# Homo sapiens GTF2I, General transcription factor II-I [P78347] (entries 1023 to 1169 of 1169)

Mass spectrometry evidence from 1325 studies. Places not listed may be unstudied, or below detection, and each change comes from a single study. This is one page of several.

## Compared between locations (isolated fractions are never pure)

- human HEK293T cells expressing cleavable epitope-tagged SEC61b | microsomes vs cell lysate | 1.3× lower (n=3)
- Homo sapiens | HLE cells vs PH5CH hepatocytes | 2× lower (n=3)
- Homo sapiens | HUVECs vs iPSCs | 5.9× lower (n=3)
- Homo sapiens iPSC-derived cortical neurons | neurites vs somata, wild-type ZNF804A | 2.2× lower (n=5)
- extracellular vesicles from conditioned medium of human Jurkat cells | 30,000 g pellet vs 10,000 g pellet | 2.2× lower (n=3)
- extracellular vesicles from conditioned medium of human Jurkat cells | 100,000 g pellet vs 10,000 g pellet | 6.7× lower (n=3)
- Homo sapiens | KURAMOCHI vs NIHOVCAR3 cells | 3.1× higher (n=6)
- Homo sapiens | KURAMOCHI vs CAOV3 cells | 1.5× higher (n=6)
- sorted cells of the IDH1-mutant astrocytoma-derived line LGG275 after growth factor withdrawal | CD44-negative GLAST-negative oligodendrocyte-like cells vs CD44-positive GLAST-positive astrocyte-like cells | 1.8× higher (n=3)
- Homo sapiens | low-density vs normal-density neutrophils, both from G-CSF-treated donors | 29× higher (n=6)
- laser-microdissected formalin-fixed paraffin-embedded lung sections from people with idiopathic pulmonary fibrosis | blood vessels vs alveoli | 2.3× higher (n=3)
- extracellular vesicles from human MDA-MB-231 breast cancer cells | MoVes vs small EVs | 2.5× lower (n=3)
- human neural stem cells | nucleus vs whole cell input | 2.2× higher (n=4)
- human neural stem cells | nucleus vs cytosol | 3.1× higher (n=4)
- Homo sapiens | hSYN1::dTomato+ neurons vs SOX2::EGFP+ progenitors at day 40 | 1.3× lower (n=3)
- Homo sapiens | hSYN1::dTomato+ neurons vs SOX2::EGFP+ progenitors at day 60 | 1.5× lower (n=3)
- Homo sapiens | hSYN1::dTomato+ neurons vs SOX2::EGFP+ progenitors at day 90 | 1.4× lower (n=3)
- Homo sapiens | RKO cells vs iPSCs | 1.4× lower (n=3)
- Homo sapiens | SCC-25 cells vs HSC-6 cells | 1.8× higher (n=3)
- Homo sapiens | subacromial bursa vs supraspinatus tendon | 1.5× higher (n=7)
- human SW480 colorectal cancer cells | small extracellular vesicles vs cell lysate | quantified only in SW480 lysate (n=3)
- human SW480 colorectal cancer cells | small membrane-bound remnants vs cell lysate | 6.7× lower (n=3)
- human SW620 colorectal cancer cells | small membrane-bound remnants vs cell lysate | 22× lower (n=3)

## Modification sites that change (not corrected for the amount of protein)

- K160 acetylation (P78347): human HAP1 cells | MS-275 (3 µM, 24 h) vs untreated | 1.4× lower (n=3)
- K192 acetylation (P78347): human HAP1 cells | MS-275 (3 µM, 24 h) vs untreated | 1.5× lower (n=3)
- K192 acetylation (P78347): human HAP1 cells | HDAC3 knockout with catalytically inactive HDAC3 vs wild type | 1.5× lower (n=3)
- K219 acetylation (P78347): human HAP1 cells | MS-275 (3 µM, 24 h) vs untreated | 1.5× lower (n=3)
- K372 acetylation (P78347): human HAP1 cells | MS-275 (3 µM, 24 h) vs untreated | 1.5× lower (n=3)
- K378 acetylation (P78347): human HAP1 cells | MS-275 (3 µM, 24 h) vs untreated | 1.4× lower (n=3)
- K477 acetylation (P78347): human HAP1 cells | MS-275 (3 µM, 24 h) vs untreated | 1.4× lower (n=3)
- K477 acetylation (P78347): human HAP1 cells | HDAC3 knockout with catalytically inactive HDAC3 vs wild type | 1.5× lower (n=3)
- K494 acetylation (P78347): human HAP1 cells | MS-275 (3 µM, 24 h) vs untreated | 1.4× lower (n=3)
- K734 acetylation (P78347): human HAP1 cells | MS-275 (3 µM, 24 h) vs untreated | 1.5× lower (n=3)
- K744 acetylation (P78347): human HAP1 cells | MS-275 (3 µM, 24 h) vs untreated | 1.6× lower (n=3)
- K752 acetylation (P78347): human HAP1 cells | MS-275 (3 µM, 24 h) vs untreated | 1.4× lower (n=3)
- K86 acetylation (P78347): human HAP1 cells | MS-275 (3 µM, 24 h) vs untreated | 1.4× lower (n=3)
- K94 acetylation (P78347): human HAP1 cells | MS-275 (3 µM, 24 h) vs untreated | 1.4× lower (n=3)
- K94 acetylation (P78347): human HAP1 cells | HDAC3 knockout with catalytically inactive HDAC3 vs wild type | 1.6× lower (n=3)
- S103 phosphorylation (P78347): human BL-2 Burkitt lymphoma cells | 30 min anti-IgM stimulation vs unstimulated, both with DMSO solvent | 2× higher (n=2)
- S103 phosphorylation (P78347): human BT-474 cells | 10% serum (10 min) vs untreated | 3.1× higher (n=4)
- S103 phosphorylation (P78347): human cardiac myocytes (HCM) in culture | 10% serum (10 min) vs untreated | 6.7× higher (n=4)
- S103 phosphorylation (P78347): human DLD-1 cells | 10% serum (10 min) vs untreated | 4.1× higher (n=4)
- S103 phosphorylation (P78347): human HaCaT cells | 10% serum (10 min) vs untreated | 4.5× higher (n=4)
- S103 phosphorylation (P78347): human MCF7 breast cancer cells | EGF 5 nM (10 min) vs unstimulated in TAMR cells | 10× higher (n=3)
- S103 phosphorylation (P78347): human retinal pigment epithelial cells | okadaic acid vs untreated | 2.2× higher (n=3)
- S103 phosphorylation (P78347): human skin-derived mast cells cultured from skin | SCF (8 min) vs untreated | 79× higher (n=3)
- S103 phosphorylation (P78347): human skin-derived mast cells cultured from skin | SCF (30 min) vs untreated | 92× higher (n=3)
- S103 phosphorylation (P78347): human skin-derived mast cells cultured from foreskin tissue | SCF (8 min) vs untreated | 79× higher (n=3)
- S103 phosphorylation (P78347): human skin-derived mast cells cultured from foreskin tissue | SCF (30 min) vs untreated | 92× higher (n=3)
- S103 phosphorylation (P78347): human SU-DHL-4 cells | additional 10% serum (10 min) vs untreated | 1.7× higher (n=4)
- S16 phosphorylation (P78347): human A549 cells | HBSS starvation (1 h) vs fed DMEM | 1.7× higher (n=6)
- S16 phosphorylation (P78347): human OVCAR5 ovarian cancer cells | cisplatin for 24 h vs untreated, V5-CT45 cells | quantified only in CT45 untreated (n=4)
- S16 phosphorylation (P78347): human retinal pigment epithelial cells | okadaic acid vs untreated | 1.4× lower (n=3)
- S207 phosphorylation (P78347): human HepG2 cells | 10% serum (10 min) vs untreated | 10× lower (n=4)
- S207 phosphorylation (P78347): human OVCAR5 ovarian cancer cells | cisplatin for 24 h vs untreated, V5-CT45 cells | quantified only in CT45 cisplatin 24h (n=4)
- S207 phosphorylation (P78347): human RPE-1 retinal pigment epithelial cells | DYRK1A(WT)-SFB overexpression vs parental | 1.5× lower (n=4)
- S207 phosphorylation (P78347): human RPE-1 retinal pigment epithelial cells | kinase-dead DYRK1A(K188R)-SFB vs wild-type DYRK1A-SFB overexpression | 1.5× higher (n=4)
- S210 phosphorylation (P78347): human A549 cells | HBSS starvation (1 h) vs fed DMEM | 1.6× lower (n=6)
- S210 phosphorylation (P78347): human BL-2 Burkitt lymphoma cells | 30 min anti-IgM stimulation vs unstimulated, both with DMSO solvent | 1.3× lower (n=2)
- S210 phosphorylation (P78347): human cardiac myocytes (HCM) in culture | 10% serum (10 min) vs untreated | 2.6× higher (n=4)
- S210 phosphorylation (P78347): human DLD-1 cells | 10% serum (10 min) vs untreated | 1.8× higher (n=4)
- S210 phosphorylation (P78347): human NCI-H358 lung cancer cells | MRTX1257 (72 h) vs DMSO | 1.5× higher (n=4)
- S210 phosphorylation (P78347): human MCF-7 breast cancer cells | FGF4 (1 h) vs untreated | 3.1× higher (n=3)
- S210 phosphorylation (P78347): human MIA PaCa-2 pancreatic cancer cells | MRTX1257 (24 h) vs DMSO | 1.5× lower (n=4)
- S210 phosphorylation (P78347): human ML-1 cells | 10% serum (10 min) vs untreated | 2.3× higher (n=4)
- S210 phosphorylation (P78347): human retinal pigment epithelial cells | USP7 inhibitor (2 h) vs untreated | 1.3× higher (n=3)
- S210 phosphorylation (P78347): human retinal pigment epithelial cells | USP7 inhibitor (4 h) vs untreated | 1.6× higher (n=2)
- S210 phosphorylation (P78347): human skin-derived mast cells cultured from skin | SCF (8 min) vs untreated | 3.5× higher (n=3)
- S210 phosphorylation (P78347): human skin-derived mast cells cultured from skin | SCF (30 min) vs untreated | 3.3× higher (n=3)
- S210 phosphorylation (P78347): human skin-derived mast cells cultured from foreskin tissue | SCF (8 min) vs untreated | 3.5× higher (n=3)
- S210 phosphorylation (P78347): human skin-derived mast cells cultured from foreskin tissue | SCF (30 min) vs untreated | 3.3× higher (n=3)
- S210 phosphorylation (P78347): human pluripotent stem cells differentiating into cerebral organoids | 1 day vs 0 min of differentiation | 2.3× lower (n=4)
- S210 phosphorylation (P78347): human pluripotent stem cells differentiating into cerebral organoids | 4 days vs 0 min of differentiation | 2.3× lower (n=4)
- S210 phosphorylation (P78347): human pluripotent stem cells differentiating into cerebral organoids | 8 days vs 0 min of differentiation | 2× lower (n=4)
- S210 phosphorylation (P78347): human U251 glioblastoma cells | 10 µM ALGERNON (72 h) vs untreated | 2.3× higher (n=4)
- S214 phosphorylation (P78347): human cardiac myocytes (HCM) in culture | 10% serum (10 min) vs untreated | 13× lower (n=4)
- S214 phosphorylation (P78347): human RPE-1 retinal pigment epithelial cells | DYRK1A(WT)-SFB overexpression vs parental | 1.6× lower (n=4)
- S214 phosphorylation (P78347): human RPE-1 retinal pigment epithelial cells | kinase-dead DYRK1A(K188R)-SFB vs wild-type DYRK1A-SFB overexpression | 1.4× higher (n=4)
- S231 phosphorylation (P78347): human HaCaT cells | 10% serum (10 min) vs untreated | 5.6× higher (n=4)
- S231 phosphorylation (P78347): human PANC-1 pancreatic carcinoma cells | vvDD-IL2 vaccinia virus infection vs mock | 1.5× higher (n=4)
- S231 phosphorylation (P78347): human pluripotent stem cells differentiating into cerebral organoids | 8 days vs 0 min of differentiation | 1.3× lower (n=4)
- S231 phosphorylation (P78347): human U937 cells (control clones) | TNF plus Smac mimetic plus IDN-6556 vs TNF plus Smac mimetic (3 h) | quantified only in TNF+Smac 3 h (n=7)
- S412 phosphorylation (P78347): human BL-2 Burkitt lymphoma cells | 30 min anti-IgM stimulation vs unstimulated, both with DMSO solvent | 1.3× higher (n=2)
- S412 phosphorylation (P78347): human BT-474 cells | 10% serum (10 min) vs untreated | 1.6× higher (n=4)
- S412 phosphorylation (P78347): human cardiac myocytes (HCM) in culture | 10% serum (10 min) vs untreated | 11× higher (n=4)
- S412 phosphorylation (P78347): human hepatocellular carcinoma cells, phosphopeptide-enriched | glucagon vs vehicle | 20× higher (n=4)
- S412 phosphorylation (P78347): human retinal pigment epithelial cells | USP7 inhibitor (2 h) vs untreated | 1.4× higher (n=3)
- S412 phosphorylation (P78347): human retinal pigment epithelial cells | okadaic acid vs untreated | 2× higher (n=3)
- S412 phosphorylation (P78347): human SU-DHL-4 cells | additional 10% serum (10 min) vs untreated | 1.5× higher (n=4)
- S515 phosphorylation (P78347): human BT-474 cells | 10% serum (10 min) vs untreated | 19× higher (n=4)
- S515 phosphorylation (P78347): human retinal pigment epithelial cells | USP7 inhibitor (2 h) vs untreated | 2× higher (n=3)
- S515 phosphorylation (P78347): human retinal pigment epithelial cells | USP7 inhibitor (4 h) vs untreated | 2.9× higher (n=2)
- S515 phosphorylation (P78347): human retinal pigment epithelial cells | okadaic acid vs untreated | 1.7× higher (n=3)
- S517 phosphorylation (P78347): human MIA PaCa-2 cells | 10% serum (10 min) vs untreated | 2.1× lower (n=4)
- S674 phosphorylation (P78347): human NCI-H358 lung cancer cells | MRTX1257 (24 h) vs DMSO | 1.4× higher (n=4)
- S674 phosphorylation (P78347): human MIA PaCa-2 pancreatic cancer cells | MRTX1257 (24 h) vs DMSO | 1.4× higher (n=4)
- S674 phosphorylation (P78347): human retinal pigment epithelial cells | okadaic acid vs untreated | 1.4× lower (n=3)
- S722 phosphorylation (P78347): human BL-2 Burkitt lymphoma cells | 30 min anti-IgM stimulation vs unstimulated, both with DMSO solvent | 1.4× higher (n=2)
- S722 phosphorylation (P78347): human BT-474 cells | 10% serum (10 min) vs untreated | 2.2× higher (n=4)
- S722 phosphorylation (P78347): human cardiac myocytes (HCM) in culture | 10% serum (10 min) vs untreated | 1.6× higher (n=4)
- S722 phosphorylation (P78347): human DLD-1 cells | 10% serum (10 min) vs untreated | 20× higher (n=4)
- S722 phosphorylation (P78347): human HaCaT cells | 10% serum (10 min) vs untreated | 6× higher (n=4)
- S722 phosphorylation (P78347): human MIA PaCa-2 cells | 10% serum (10 min) vs untreated | 2× higher (n=4)
- S722 phosphorylation (P78347): human ML-1 cells | 10% serum (10 min) vs untreated | 1.9× higher (n=4)
- S722 phosphorylation (P78347): human retinal pigment epithelial cells | USP7 inhibitor (2 h) vs untreated | 1.7× higher (n=3)
- S722 phosphorylation (P78347): human retinal pigment epithelial cells | USP7 inhibitor (4 h) vs untreated | 1.5× higher (n=2)
- S722 phosphorylation (P78347): human retinal pigment epithelial cells | okadaic acid vs untreated | 3.6× higher (n=3)
- S722 phosphorylation (P78347): human skin-derived mast cells cultured from skin | SCF (8 min) vs untreated | quantified only in SCF 8 min (n=3)
- S784 phosphorylation (P78347): human HCT116 cells | Salmonella infection (30 min) vs uninfected | 2.7× higher (n=3)
- S784 phosphorylation (P78347): human HCT116 cells | Salmonella infection for 2 h vs 30 min | 2.1× lower (n=3)
- S784 phosphorylation (P78347): human retinal pigment epithelial cells | USP7 inhibitor (2 h) vs untreated | 2.4× higher (n=3)
- S784 phosphorylation (P78347): human retinal pigment epithelial cells | USP7 inhibitor (4 h) vs untreated | 3.3× higher (n=2)
- S784 phosphorylation (P78347): human retinal pigment epithelial cells | okadaic acid vs untreated | 2× higher (n=3)
- S784 phosphorylation (P78347): human skin-derived mast cells cultured from skin | SCF (30 min) vs untreated | 2.3× higher (n=3)
- S784 phosphorylation (P78347): human skin-derived mast cells cultured from foreskin tissue | SCF (30 min) vs untreated | 2.3× higher (n=3)
- S823 phosphorylation (P78347): human retinal pigment epithelial cells | okadaic acid vs untreated | 1.3× lower (n=3)
- S823 phosphorylation (P78347): human RPE1 epithelial cells | DYRK1B-SFB overexpression (doxycycline, 36 h) vs DYRK1B control line | 1.3× lower (n=2)
- S831 phosphorylation (P78347): human MIA PaCa-2 cells | 10% serum (10 min) vs untreated | 110× higher (n=4)
- S831 phosphorylation (P78347): human pluripotent stem cells differentiating into cerebral organoids | 4 days vs 0 min of differentiation | 1.5× lower (n=4)
- S831 phosphorylation (P78347): human pluripotent stem cells differentiating into cerebral organoids | 8 days vs 0 min of differentiation | 1.6× lower (n=4)
- S988 phosphorylation (P78347): human MIA PaCa-2 pancreatic cancer cells | MRTX1257 (24 h) vs DMSO | 2× higher (n=4)
- T558 phosphorylation (P78347): human BL-2 Burkitt lymphoma cells | 30 min anti-IgM stimulation vs unstimulated, both with DMSO solvent | 2.9× lower (n=2)
- T558 phosphorylation (P78347): human DLD-1 cells | 10% serum (10 min) vs untreated | 1.5× lower (n=4)
- T558 phosphorylation (P78347): human HaCaT cells | 10% serum (10 min) vs untreated | 2.6× lower (n=4)
- T558 phosphorylation (P78347): human Jurkat T cells | activation for 15 min vs unstimulated | 2× lower (n=3)
- T558 phosphorylation (P78347): human MIA PaCa-2 pancreatic cancer cells | MRTX1257 (24 h) vs DMSO | 1.9× lower (n=4)
- T558 phosphorylation (P78347): human PANC-1 pancreatic carcinoma cells | vvDD-IL2 vaccinia virus infection vs mock | 2.3× lower (n=4)
- T558 phosphorylation (P78347): human retinal pigment epithelial cells | USP7 inhibitor (2 h) vs untreated | 1.5× higher (n=3)
- T558 phosphorylation (P78347): human retinal pigment epithelial cells | USP7 inhibitor (4 h) vs untreated | 1.9× higher (n=2)
- T558 phosphorylation (P78347): human retinal pigment epithelial cells | okadaic acid vs untreated | 2.6× higher (n=3)
- T558 phosphorylation (P78347): differentiated human SGBS adipocytes at day 12 | 2 µM rosiglitazone vs solvent control | 2.8× higher (n=4)
- T558 phosphorylation (P78347): human skin-derived mast cells cultured from skin | SCF (30 min) vs untreated | 3.3× lower (n=3)
- T558 phosphorylation (P78347): human skin-derived mast cells cultured from foreskin tissue | SCF (30 min) vs untreated | 3.3× lower (n=3)
- T558 phosphorylation (P78347): human SW-480 colorectal adenocarcinoma cells | LB-100 (4 µM, 12 h) vs untreated | 1.5× higher (n=4)
- T68 phosphorylation (P78347): human BL-2 Burkitt lymphoma cells | 30 min anti-IgM stimulation vs unstimulated, both with DMSO solvent | 3.3× higher (n=2)
- T703 phosphorylation (P78347): human A549 cells | HBSS starvation (1 h) vs fed DMEM | 1.6× lower (n=6)
- T703 phosphorylation (P78347): human cardiac myocytes (HCM) in culture | 10% serum (10 min) vs untreated | 28× higher (n=4)
- T703 phosphorylation (P78347): human HaCaT cells | 10% serum (10 min) vs untreated | 28× higher (n=4)
- T703 phosphorylation (P78347): human ML-1 cells | 10% serum (10 min) vs untreated | 34× higher (n=4)
- T703 phosphorylation (P78347): human skin-derived mast cells cultured from skin | SCF (8 min) vs untreated | quantified only in SCF 8 min (n=3)
- T703 phosphorylation (P78347): human skin-derived mast cells cultured from foreskin tissue | SCF (8 min) vs untreated | quantified only in SCF 8 min (n=3)
- T703 phosphorylation (P78347): human pluripotent stem cells differentiating into cerebral organoids | 8 days vs 0 min of differentiation | 1.7× lower (n=4)
- T703 phosphorylation (P78347): human U251 glioblastoma cells | 10 µM ALGERNON (72 h) vs untreated | 2× higher (n=4)
- T705 phosphorylation (P78347): human DLD-1 cells | 10% serum (10 min) vs untreated | 22× higher (n=4)
- T705 phosphorylation (P78347): human ML-1 cells | 10% serum (10 min) vs untreated | 6.1× higher (n=4)
- T8 phosphorylation (P78347): human MIA PaCa-2 pancreatic cancer cells grown in 3D ultra-low adherence culture | ARS-1620 (24 h) vs DMSO | 6.4× higher (n=3)
- Y920 phosphotyrosine (P78347): orthotopic xenograft tumours of human HPAF-II pancreatic cancer cells in NSG mice | ETC-159 (56 h) vs vehicle | 1.7× lower (n=5)